## Dimethyluric acid

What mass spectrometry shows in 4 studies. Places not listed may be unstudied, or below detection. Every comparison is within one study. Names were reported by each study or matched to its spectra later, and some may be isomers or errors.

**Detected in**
feces (Homo sapiens); 1 study
left ventricle (Homo sapiens); 1 study
A549 cells (Homo sapiens); 1 study
feces (microbial community with Homo sapiens); 1 study